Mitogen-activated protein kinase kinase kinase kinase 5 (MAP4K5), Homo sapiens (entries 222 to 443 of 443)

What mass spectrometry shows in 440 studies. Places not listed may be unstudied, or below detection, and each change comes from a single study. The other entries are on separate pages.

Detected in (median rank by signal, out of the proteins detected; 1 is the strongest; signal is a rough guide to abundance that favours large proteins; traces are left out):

  HPAC cells — rank 3700 of 6100 (1 study)
  HCT116 cells — rank 4000 of 7300 (8 studies, middle half 3800 to 4700)
  Ishikawa cells — rank 3900 of 6800 (1 study)
  MFM223 and MDA-MB-231 cells — rank 4000 of 6900 (1 study)
  T-ALL cells — rank 4100 of 7500 (1 study)
  DLD-1 cells — rank 4600 of 9300 (2 studies, 4200 to 5000)
  SK-MEL-2 cells — rank 3900 of 6600 (1 study)
  HPNE cells — rank 3400 of 4900 (1 study)
  esophagus — rank 3700 of 6000 (1 study)
  HFF-1 cells (Homo sapiens with Human betaherpesvirus 5) — rank 3400 of 5100 (1 study)
  proximal tubular epithelial cells — rank 3800 of 6400 (1 study)
  neurons — rank 3700 of 5800 (1 study)
  double-positive cells — rank 3700 of 5800 (1 study)
  tumor — rank 3800 of 6200 (1 study)
  WM239A cells — rank 4100 of 7200 (1 study)
  NCI-H1975 cells — rank 4400 of 7900 (1 study)
  RC-K8 cells — rank 4400 of 7800 (1 study)
  Ramos cells — rank 4100 of 6700 (2 studies, 3800 to 4300)
  MEL202 R625G-DEG cells — rank 4400 of 7900 (1 study)
  valve interstitial cells — rank 4300 of 7600 (1 study)
  medulloblastoma — rank 4400 of 7700 (2 studies, 4000 to 4800)
  HT-29 cells — rank 4800 of 9100 (3 studies, 4800 to 5500)
  ovarian tumor — rank 4500 of 8100 (2 studies, 3900 to 5100)
  A431 cells — rank 4500 of 8000 (2 studies, 4300 to 4600)
  metastatic pancreatic ductal adenocarcinoma tumor — rank 4200 of 7000 (1 study)
  pancreas — rank 4000 of 6400 (1 study)
  LP-1 cells — rank 4600 of 8100 (1 study)
  myocardium — rank 3900 of 6000 (1 study)
  D283 Med cells — rank 5000 of 9600 (1 study)
  dermal microvascular endothelial cells — rank 4200 of 6700 (2 studies, 3800 to 4500)
  LS180 cells — rank 5300 of 11000 (1 study)
  skin organoid epidermis — rank 4300 of 7100 (1 study)
  PSN1 cells — rank 4900 of 8900 (1 study)
  retinal pigment epithelium — rank 4300 of 7100 (1 study)
  MCF10A cells — rank 4400 of 7400 (3 studies, 4000 to 4600)
  iPSC-derived cardiomyocytes — rank 4200 of 6500 (3 studies, 2200 to 6400)
  peripheral blood mononuclear cells — rank 4100 of 6300 (1 study)
  cancer cell lines — rank 4300 of 6900 (2 studies, 4200 to 4400)
  H441 cells — rank 4600 of 7700 (2 studies, 4400 to 4900)
  Huh7 cells — rank 4800 of 8200 (5 studies, 4000 to 6200)
  VCaP cells — rank 4400 of 7100 (1 study)
  K562 cells — rank 4700 of 7900 (2 studies, 4400 to 5000)
  NCI-H660 cells — rank 5200 of 9500 (1 study)
  SUM159PT cells — rank 4300 of 6400 (1 study)
  CD34+ hematopoietic stem/progenitor cells — rank 4500 of 7000 (1 study)
  LNCaP cells — rank 4400 of 6600 (3 studies, 3900 to 5900)
  KM12C cells — rank 4500 of 6800 (1 study)
  pancreatic neuroendocrine neoplasm — rank 4600 of 7000 (1 study)
  Huh7 cells (Homo sapiens with MERS coronavirus) — rank 4600 of 6900 (1 study)
  TT cells — rank 5000 of 8100 (1 study)
  patient-derived tumoroids — rank 4600 of 6600 (1 study)
  MEG-01 cells — rank 4800 of 7400 (1 study)
  cholangiocytes — rank 4800 of 7500 (1 study)
  MCF7 and T47D cells — rank 4900 of 7400 (1 study)
  AsPC-1 cells — rank 4700 of 6700 (1 study)
  PANC-1 cells — rank 5200 of 8200 (2 studies, 4900 to 5500)
  melanoma cells — rank 4900 of 7400 (1 study)
  OPM-2 cells — rank 5200 of 8100 (1 study)
  prefrontal cortex — rank 5300 of 8500 (1 study)
  Ewing sarcoma cells — rank 5000 of 7300 (1 study)
  SEM cells — rank 5300 of 8100 (1 study)
  colon organoids — rank 5100 of 7500 (1 study)
  COR-L24 cells — rank 5400 of 8500 (1 study)
  NCI-H929 cells — rank 5500 of 8500 (1 study)
  SU.86.86 cells — rank 5300 of 7900 (1 study)
  hippocampal graft (Homo sapiens with Mus musculus) — rank 5300 of 7600 (1 study)
  colorectal tumor — rank 6100 of 10000 (1 study)
  SW1463 cells — rank 5700 of 8600 (1 study)
  head and neck squamous cell carcinoma tumor — rank 6000 of 9200 (1 study)
  trophectoderm-like cells — rank 5900 of 8600 (1 study)
  JJN-3 cells — rank 5900 of 8400 (1 study)

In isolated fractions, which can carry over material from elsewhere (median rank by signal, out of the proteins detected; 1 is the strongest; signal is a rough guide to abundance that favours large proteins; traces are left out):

  IMR-90 cells, insoluble fraction — rank 1700 of 7300 (1 study)
  fibroblasts, organelles (Homo sapiens with Murine respirovirus) — rank 1900 of 6700 (1 study)
  fibroblasts, organelles — rank 1900 of 6700 (1 study)

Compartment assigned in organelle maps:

  nucleus (UniProt gives cytoplasm) — U2OS cells, Flp-In 293 cells, CFBE41o- cells

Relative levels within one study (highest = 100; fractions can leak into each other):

  CAL-51 cells 100, SUM149PT cells 89, HCC38 cells 83, HCC1143 cells 76, down to T47D cells 46
  hepatic stellate cells 100, liver sinusoidal endothelial cells 52, Kupffer cells 5
  foreskin fibroblasts 100, induced pluripotent stem cells 60, embryoid bodies 56
  RKO cells 100, induced pluripotent stem cells 56, HT-29 cells 45
  foreskin fibroblasts 100, embryoid bodies 52, embryonic stem cells 48
  CCRF-HSB-2 cells 100, MOLT-16 cells 86, CCRF-CEM cells 82, TALL-104 cells 78, down to COG-LL-319h cells 31
  RPE1 cells 100, U2OS cells 49, HEK293T cells 37, HCT116 cells 25
  SNU-182 cells 100, PH5CH hepatocytes 69, HLF cells 60, HLE cells 59, down to Hep3B cells 23
  LPS141 cells 100, SK-MEL-147 cells 88, NCI-H2030 cells 88, SK-MEL-2 cells 81, down to K562 cells 15
  MIA PaCa-2 cells 100, Panc 10.05 cells 62, SW1990 cells 60, HPAC cells 57, down to PANC-1 cells 10
  RKO cells 100, Jurkat cells 42, GAMG cells 36, HEK293 cells 30, down to HepG2 cells 9
  SNU-182 cells 100, PH5CH cells 69, PH5CM-LTb1 cells 66, PH5CH-LTm cells 61, down to Hep3B cells 23
  MOLM-16 cells 100, NOMO-1 cells 55, K562 cells 48

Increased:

  osteogenic induction for 14 days vs growth medium (day 0), mock control cells [human ASC/TERT1 adipose-derived mesenchymal stem cells carrying an empty vector]: 2.1-fold (n=3)
  osteogenic induction for 14 days vs growth medium (day 0), control shRNA cells [human ASC/TERT1 adipose-derived mesenchymal stem cells carrying a control shRNA vector]: 2.3-fold (n=3)
  EBV infection (4 days) vs uninfected [primary B cells isolated from human peripheral blood and cultured]: 1.3-fold (n=3)
  SARS-CoV-2 infection (24 h) vs mock [human Calu-3 cells]: 1.4-fold (n=3)
  orthochromatic stage vs polychromatophilic stage [FACS-sorted erythroid cells from in vitro differentiation of human CD34+ hematopoietic stem and progenitor cells]: 1.8-fold (n=4)
  doxycycline-induced EWSR1-ERG knockdown vs untreated [human EW-3 Ewing sarcoma cells with doxycycline-inducible EWSR1-ERG shRNA]: 2.1-fold (n=3)
  E326K GCase overexpression vs empty vector [human Flp-In T-REx HEK293 cells inducibly expressing V5-FLAG-tagged GCase or empty vector]: 1.4-fold (n=2)
  Ngn2-induced neurons (18 days) vs hiPSCs [human hiPSC-derived Ngn2-induced neurons vs human hiPSCs]: 4.6-fold (n=2)
  day 1 vs day 0 of neuronal differentiation [H9 human embryonic stem cells differentiating into induced neurons by NGN2 induction]: 1.6-fold (n=2)
  day 2 vs day 0 of neuronal differentiation [H9 human embryonic stem cells differentiating into induced neurons by NGN2 induction]: 1.9-fold (n=2)
  day 4 vs day 0 of neuronal differentiation [H9 human embryonic stem cells differentiating into induced neurons by NGN2 induction]: 1.8-fold (n=2)
  day 6 vs day 0 of neuronal differentiation [H9 human embryonic stem cells differentiating into induced neurons by NGN2 induction]: 1.8-fold (n=2); this study has 3 more such comparisons
  day 7 of neuronal induction vs undifferentiated iPSCs [human iPSC-derived cells carrying doxycycline-inducible NGN2, cultured feeder-free]: 3.3-fold (n=3)
  day 14 of neuronal induction vs undifferentiated iPSCs [human iPSC-derived cells carrying doxycycline-inducible NGN2, cultured feeder-free]: 3.9-fold (n=3)
  iPSC-derived endothelial cells (day 21) vs undifferentiated iPSCs [human iPSC-derived endothelial cells vs human induced pluripotent stem cells]: 3-fold (n=3)
  passage 0 vs day 17 of differentiation [human induced pluripotent stem cells differentiated into keratinocytes in culture]: 1.6-fold (n=5)
  day 3 of neuronal differentiation vs undifferentiated iPSCs [human KOLF2.1J iPSCs differentiated into neurons in culture]: 2-fold (n=5)
  day 7 of neuronal differentiation vs undifferentiated iPSCs [human KOLF2.1J iPSCs differentiated into neurons in culture]: 2.5-fold (n=5)
  day 10 of neuronal differentiation vs undifferentiated iPSCs [human KOLF2.1J iPSCs differentiated into neurons in culture]: 3.9-fold (n=5)
  day 14 of neuronal differentiation vs undifferentiated iPSCs [human KOLF2.1J iPSCs differentiated into neurons in culture]: 4.2-fold (n=5); this study has 2 more such comparisons
  day 3 vs day 0 of doxycycline-induced NGN3 differentiation [human NGN3-inducible iPSC-derived neurons (NGN3m line) differentiated in culture]: quantified only in Day 3 (n=3)
  chronic BRAF-inhibitor resistant vs parental, both DMSO-treated [human K029A melanoma cells]: 3.2-fold (n=3)
  day 15 of differentiation vs day 0, wild type [human LUHMES cells differentiated towards neurons in culture]: 1.6-fold (n=3)
  3T3-L1A-derived extracellular vesicles (2 µg/ml, 48 h) vs untreated [human MCF-7 breast cancer cells]: 2-fold (n=9)
  palbociclib (7 days) vs DMSO, in serum-containing medium [human MDA-MB-231 breast cancer cells]: 1.3-fold (n=2)
  palbociclib (7 days) vs DMSO, serum-free medium for the last 24 h [human MDA-MB-231 breast cancer cells]: 1.3-fold (n=3)
  doxycycline-induced EWSR1-FLI1 knockdown vs untreated [human MHH-ES-1 Ewing sarcoma cells with doxycycline-inducible EWSR1-FLI1 shRNA]: 2-fold (n=3)
  CAF-induced MDSC vs immature dendritic cells [monocyte-derived myeloid cells from healthy human blood donors]: quantified only in CAF-induced MDSC (n=3)
  PC3 prostate cancer cells vs benign RWPE-1 cells, both in MEM [human PC3 prostate cancer cells vs human RWPE-1 benign prostate epithelial cells]: 2.5-fold (n=3)
  12 h after enzymatic dissociation vs undissociated monolayer [human induced pluripotent stem cell-derived retinal pigment epithelium monolayers]: 1.4-fold (n=3)
  48 h after enzymatic dissociation vs undissociated monolayer [human induced pluripotent stem cell-derived retinal pigment epithelium monolayers]: 1.4-fold (n=3)
  retinoic acid then retinoic acid plus TPA in 10% FBS for 6 days vs undifferentiated [human SH-SY5Y neuroblastoma cells]: 1.9-fold (n=3)
  4 days vs 0 min of differentiation [human pluripotent stem cells differentiating into cerebral organoids]: 1.4-fold (n=4)
  8 days vs 0 min of differentiation [human pluripotent stem cells differentiating into cerebral organoids]: 1.4-fold (n=4)

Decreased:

  CR-1-31-B (10 nM, 36 h) vs DMSO [human A375 melanoma cells]: 1.6-fold (n=4)
  conversion into adipocyte-like cells vs non-converted fibroblasts [normal human dermal fibroblasts cultured in vitro]: 3.4-fold (n=6)
  90 days of differentiation vs undifferentiated stem cells [human neocortex-derived neuroepithelial stem cell cultures]: 2.6-fold (n=3)
  120 days of differentiation vs undifferentiated stem cells [human neocortex-derived neuroepithelial stem cell cultures]: 2.2-fold (n=2)
  rosiglitazone vs solvent control [adipocytes differentiated in culture from stromal vascular fraction cells of human subcutaneous adipose tissue]: 1.9-fold (n=7)
  HCMV infection (72 h) vs mock, in wild-type cells [human HFF-1 foreskin fibroblasts]: 1.8-fold (n=4)
  HCMV infection (48 h) vs mock, in ZAP knockout cells [human HFF-1 foreskin fibroblasts]: 1.8-fold (n=4)
  narciclasine (24 h) vs DMSO [human HMC3 microglial cells]: 1.6-fold (n=3)
  Torin2 (24 h) vs DMSO [human HMC3 microglial cells]: 1.7-fold (n=3)
  DMAG-17 (3 days) vs untreated [proliferative early-passage human IMR90 lung fibroblasts]: 2.5-fold (n=3)
  iPSC 201B7 vs parental dermal fibroblasts [human induced pluripotent stem cells 201B7 vs human dermal fibroblasts HDF1388 in culture]: 2.9-fold (n=3)
  JC polyomavirus infection (day 21) vs mock infection [small extracellular vesicles from the supernatant of human iPSC-derived astrocytes]: 1.8-fold (n=4)
  day 60 vs day 5 of maturation, wild type [human iPSC-derived cardiomyocytes]: 6.7-fold (n=3)
  day 7 of differentiation vs day 0 iPSCs [human Ff-I01 iPSCs differentiated into hepatocyte-like cells in 2D culture]: 1.5-fold (n=3)
  100 nM crenolanib vs DMSO control [extracellular vesicles secreted by human MOLM-14 acute myeloid leukemia cells]: 2.1-fold (n=3)
  10 nM crenolanib plus 50 nM HPI-1 vs DMSO control [extracellular vesicles secreted by human MOLM-14 acute myeloid leukemia cells]: 1.9-fold (n=3)
  5 uM brequinar (24 h) vs DMSO [human PaTu-8902 pancreatic cancer cells]: 1.3-fold (n=3)
  day 18 vs day 0 of neuronal induction, 2D culture [human ReNcell neural stem cells differentiated into neurons]: 1.5-fold (n=2)
  day 18 vs day 0 of neuronal induction, 3D culture [human ReNcell neural stem cells differentiated into neurons]: 1.6-fold (n=2)
  differentiation for 10 days vs undifferentiated, wild type [human SH-SY5Y neuroblastoma cells]: 1.6-fold (n=3)
  TA shRNA knockdown vs no knockdown, both with doxycycline for 9 days [human WaGa Merkel cell carcinoma cells]: 1.5-fold (n=3)

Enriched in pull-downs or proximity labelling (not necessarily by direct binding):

  IQGAP3 promoter region 1 DNA pull-down vs control pull-down [biotinylated DNA pull-downs from nuclear extracts of human glioblastoma stem cells]: quantified only in promoter region 1 (n=2)
  IQGAP3 promoter region 2 DNA pull-down vs control pull-down [biotinylated DNA pull-downs from nuclear extracts of human glioblastoma stem cells]: quantified only in promoter region 2 (n=2)
  BirA*-FLAG-HDLBP induced (doxycycline) vs uninduced, both with biotin [streptavidin pull-downs of biotinylated proteins from human HEK293 Flp-In T-REx cells carrying BirA*-FLAG-HDLBP]: quantified only in HDLBP BioID (n=2)
  EPHB6-BirA*-FLAG pull-down vs YFP-BirA*-FLAG control [streptavidin pull-downs from human Flp-In T-REx HEK293 cells expressing BirA* fusion proteins, treated with tetracycline and biotin]: 7.5-fold (n=3)
  XO44 probe pull-down vs no-probe control [XO44 probe pull-downs from human HEK293T cells]: quantified only in Probe only (n=2)
  XO44 probe vs no probe [XO44 kinase-probe pull-downs from human HEK293T cells]: quantified only in probe only (n=2)
  TurboID::SQSTM1 pull-down vs TurboID alone [streptavidin pull-downs of biotinylated proteins from human HEK-293T cells transduced with lentiviral constructs]: 5.2-fold (n=4)
  BioID2-LRRK2 pull-down vs BioID2 tag alone [BioID2 streptavidin pull-downs from human HEK293T cells]: 8.1-fold (n=9)
  EPHA2-BirA*-FLAG BioID vs YFP-BirA*-FLAG control [streptavidin pull-downs from human HEK293 T-REx cells expressing BirA*-FLAG fusions, induced with tetracycline and treated with biotin]: 17-fold (n=3)
  probe XO44 (2 µM, 1 h) vs DMSO [probe-labelled proteins enriched by NeutrAvidin pull-down from human Jurkat cells]: 5.4-fold (n=3)
  probe 5g (2 µM, 1 h) vs DMSO [probe-labelled proteins enriched by NeutrAvidin pull-down from human Jurkat cells]: 3.2-fold (n=3)
  XO44 probe vs no-probe vehicle [XO44 probe pull-downs from human MV4-11 cells]: 6-fold (n=2)
  XO44 probe vs no probe [XO44 probe pull-downs from human MV4-11 cells]: quantified only in Probe only (n=2)
  1 µM XO44 probe vs no probe (DMSO only) [XO44 probe pull-downs from human MV4-11 cells]: quantified only in Probe only (n=2)

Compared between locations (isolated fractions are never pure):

  nucleus vs cytosol, resting cells [Homo sapiens CD4+ T cells]: 3.1-fold lower (n=3)
  membrane/organelle fraction vs cytosol, resting cells [Homo sapiens CD4+ T cells]: 2.5-fold lower (n=3)
  fibroblasts vs iPSCs [Homo sapiens]: 1.6-fold higher (n=3)
  foreskin fibroblasts vs H9 embryonic stem cells [Homo sapiens]: 1.6-fold higher (n=3)
  foreskin fibroblasts vs HS980 embryonic stem cells [Homo sapiens]: 2-fold higher (n=3)
  immortalized HCMEC/D3 cells vs primary HBMVEC [Homo sapiens]: 1.5-fold lower (n=3)
  hepatic stellate cells vs hepatocytes [Homo sapiens]: quantified only in Stellate cells (n=3)
  HepG2 cells vs PH5CH hepatocytes [Homo sapiens]: 2-fold lower (n=3)
  HUVECs vs iPSCs [Homo sapiens]: 3.2-fold higher (n=3)
  hiPS cells vs HEK293 cells, both carrying inducible KRAB-dCas9 [Homo sapiens]: 4.8-fold lower (n=3)
  neurites vs somata, wild-type ZNF804A [Homo sapiens iPSC-derived cortical neurons]: 1.8-fold higher (n=5)
  RKO cells vs iPSCs [Homo sapiens]: 1.8-fold higher (n=3)
  whole adipose tissue vs stromal vascular fraction [Homo sapiens]: 7.6-fold higher (n=7)

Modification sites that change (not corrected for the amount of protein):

  S174 phosphorylation (Q9Y4K4): 30 min anti-IgM stimulation vs unstimulated, both with DMSO solvent [human BL-2 Burkitt lymphoma cells]: 2.7-fold higher (n=2)
  S335 phosphorylation (Q9Y4K4): hypoxia and glucose deprivation vs normoxia and glucose-replete [human 5637 bladder cancer cells]: 1.7-fold higher (n=3)
  S335 phosphorylation (Q9Y4K4): 30 min anti-IgM stimulation vs unstimulated, both with DMSO solvent [human BL-2 Burkitt lymphoma cells]: 2-fold higher (n=2)
  S335 phosphorylation (Q9Y4K4): CRP-XL (10 µg/ml, 5 min) vs resting [washed blood platelets from healthy adult volunteers]: 1.5-fold higher (n=5)
  S335 phosphorylation (Q9Y4K4): 10% serum (10 min) vs untreated [human cardiac myocytes (HCM) in culture]: 1.8-fold higher (n=4)
  S335 phosphorylation (Q9Y4K4): orthochromatic stage vs polychromatophilic stage [FACS-sorted erythroid cells from in vitro differentiation of human CD34+ hematopoietic stem and progenitor cells]: 2.5-fold higher (n=4)
  S335 phosphorylation (Q9Y4K4): Salmonella infection (30 min) vs uninfected [human HCT116 cells]: 2.1-fold higher (n=3)
  S335 phosphorylation (Q9Y4K4): monkeypox virus infection (24 h) vs mock [human foreskin fibroblast HFF-1 cells]: 1.5-fold lower (n=5)
  S335 phosphorylation (Q9Y4K4): calcium ionophore-derived EVs (30 min) vs PBS [human HMEC-1 microvascular endothelial cells]: 1.6-fold higher (n=3)
  S335 phosphorylation (Q9Y4K4): activation for 6 h vs unstimulated [human Jurkat T cells]: 3.6-fold lower (n=3)
  S335 phosphorylation (Q9Y4K4): activation for 18 h vs unstimulated [human Jurkat T cells]: 1.9-fold lower (n=3)
  S335 phosphorylation (Q9Y4K4): PIM3 overexpression vs control [human liver cancer cells]: 1.6-fold higher (n=3)
  S335 phosphorylation (Q9Y4K4): long-term oestrogen deprivation (LTED) vs estradiol-supplemented wild type [human MCF7 breast cancer cells]: 3.9-fold higher (n=3)
  S335 phosphorylation (Q9Y4K4): okadaic acid vs untreated [human retinal pigment epithelial cells]: 3.1-fold higher (n=3)
  S335 phosphorylation (Q9Y4K4): DYRK1B-SFB overexpression (doxycycline, 36 h) vs DYRK1B control line [human RPE1 epithelial cells]: 3.4-fold higher (n=2)
  S335 phosphorylation (Q9Y4K4): differentiated adipocytes (solvent) vs preadipocytes [differentiated human SGBS adipocytes at day 12 vs human SGBS preadipocytes]: 2.2-fold lower (n=4)
  S335 phosphorylation (Q9Y4K4): SCF (8 min) vs untreated [human skin-derived mast cells cultured from skin]: 1.9-fold higher (n=3)
  S335 phosphorylation (Q9Y4K4): SCF (30 min) vs untreated [human skin-derived mast cells cultured from skin]: 2.1-fold higher (n=3)
  S335 phosphorylation (Q9Y4K4): SCF (8 min) vs untreated [human skin-derived mast cells cultured from foreskin tissue]: 1.9-fold higher (n=3)
  S335 phosphorylation (Q9Y4K4): SCF (30 min) vs untreated [human skin-derived mast cells cultured from foreskin tissue]: 2.1-fold higher (n=3)
  S335 phosphorylation (Q9Y4K4): 1 day vs 0 min of differentiation [human pluripotent stem cells differentiating into cerebral organoids]: 1.4-fold higher (n=4)
  S335 phosphorylation (Q9Y4K4): 4 days vs 0 min of differentiation [human pluripotent stem cells differentiating into cerebral organoids]: 2.6-fold higher (n=4)
  S335 phosphorylation (Q9Y4K4): 8 days vs 0 min of differentiation [human pluripotent stem cells differentiating into cerebral organoids]: 2.9-fold higher (n=4)
  S335 phosphorylation (Q9Y4K4): MRTX1257 (72 h) vs DMSO [human SW837 colorectal cancer cells]: 1.6-fold lower (n=4)
  S335 phosphorylation (Q9Y4K4): hypertonic shock for 5 min vs untreated control [human WTC11 induced pluripotent stem cells in pluripotency medium]: 3.5-fold lower (n=4)
  S399 phosphorylation (Q9Y4K4): CRP-XL (10 µg/ml, 5 min) vs resting [washed blood platelets from healthy adult volunteers]: 1.7-fold higher (n=5)
  S400 phosphorylation (Q9Y4K4): RICTOR shRNA vs scrambled shRNA, both not irradiated [human ACHN kidney cancer cells with RICTOR shRNA vs human ACHN kidney cancer cells with scrambled shRNA]: 1.7-fold lower (n=4)
  S400 phosphorylation (Q9Y4K4): 30 min anti-IgM stimulation vs unstimulated, both with DMSO solvent [human BL-2 Burkitt lymphoma cells]: 3-fold higher (n=2)
  S400 phosphorylation (Q9Y4K4): CRP-XL (10 µg/ml, 5 min) vs resting [washed blood platelets from healthy adult volunteers]: 1.9-fold higher (n=5)
  S400 phosphorylation (Q9Y4K4): SCF (8 min) vs untreated [human skin-derived mast cells cultured from skin]: quantified only in SCF 8 min (n=3)
  S400 phosphorylation (Q9Y4K4): SCF (30 min) vs untreated [human skin-derived mast cells cultured from skin]: quantified only in SCF 30 min (n=3)
  S400 phosphorylation (Q9Y4K4): SCF (8 min) vs untreated [human skin-derived mast cells cultured from foreskin tissue]: quantified only in SCF 8 min (n=3)
  S400 phosphorylation (Q9Y4K4): SCF (30 min) vs untreated [human skin-derived mast cells cultured from foreskin tissue]: quantified only in SCF 30 min (n=3)
  S433 phosphorylation (Q9Y4K4): 30 min anti-IgM stimulation vs unstimulated, both with DMSO solvent [human BL-2 Burkitt lymphoma cells]: 1.5-fold higher (n=2)
  S433 phosphorylation (Q9Y4K4): monkeypox virus infection (24 h) vs mock [human foreskin fibroblast HFF-1 cells]: quantified only in MPXV 24 h (n=5)
  S433 phosphorylation (Q9Y4K4): USP7 inhibitor (4 h) vs untreated [human retinal pigment epithelial cells]: 1.5-fold lower (n=2)
  S433 phosphorylation (Q9Y4K4): okadaic acid vs untreated [human retinal pigment epithelial cells]: 1.8-fold lower (n=3)
  S433 phosphorylation (Q9Y4K4): SCF (8 min) vs untreated [human skin-derived mast cells cultured from skin]: 2-fold higher (n=3)
  S433 phosphorylation (Q9Y4K4): SCF (8 min) vs untreated [human skin-derived mast cells cultured from foreskin tissue]: 2-fold higher (n=3)
  S434 phosphorylation (Q9Y4K4): 30 min anti-IgM stimulation vs unstimulated, both with DMSO solvent [human BL-2 Burkitt lymphoma cells]: 1.7-fold lower (n=2)
  T168 phosphorylation (Q9Y4K4): Prostetin (250 nM, 1 h) vs DMSO, both stimulated with bFGF [human D425 medulloblastoma cells]: 2.3-fold higher (n=3)
  T333 phosphorylation (Q9Y4K4): 30 min anti-IgM stimulation vs unstimulated, both with DMSO solvent [human BL-2 Burkitt lymphoma cells]: 3.4-fold higher (n=2)
  T333 phosphorylation (Q9Y4K4): okadaic acid vs untreated [human retinal pigment epithelial cells]: 2.4-fold higher (n=3)
  Y180 phosphorylation (Q9Y4K4): 30 min anti-IgM stimulation vs unstimulated, both with DMSO solvent [human BL-2 Burkitt lymphoma cells]: 2.2-fold higher (n=2)
  Y31 phosphorylation (Q9Y4K4): 30 min anti-IgM stimulation vs unstimulated, both with DMSO solvent [human BL-2 Burkitt lymphoma cells]: 2.9-fold higher (n=2)
  Y31 tyrosine phosphorylation (Q9Y4K4): CSK inhibitor (15 min) vs DMSO [human DOHH2 B-cell lymphoma cells]: 3.4-fold higher (n=3)
  Y31 tyrosine phosphorylation (Q9Y4K4): 3-IB-PP1 (15 min) vs DMSO [human TMD8 B-cell lymphoma cells expressing analog-sensitive CSK-T266G]: 14-fold higher (n=2)
  Y31 tyrosine phosphorylation (Q9Y4K4): 3-IB-PP1 (120 min) vs DMSO [human TMD8 B-cell lymphoma cells expressing analog-sensitive CSK-T266G]: 18-fold higher (n=2)
  Y31 tyrosine phosphorylation (Q9Y4K4): CSK inhibitor (15 min) vs DMSO [human TMD8 B-cell lymphoma cells]: 7.4-fold higher (n=3)
  Y31 tyrosine phosphorylation (Q9Y4K4): CSK inhibitor (120 min) vs DMSO [human TMD8 B-cell lymphoma cells]: 3.1-fold higher (n=3)
  Y31 phosphotyrosine (Q9Y4K4): ETC-159 (56 h) vs vehicle [orthotopic xenograft tumours of human HPAF-II pancreatic cancer cells in NSG mice]: 2-fold lower (n=5)
  Y401 phosphorylation (Q9Y4K4): CRP-XL (10 µg/ml, 5 min) vs resting [washed blood platelets from healthy adult volunteers]: 1.8-fold higher (n=5)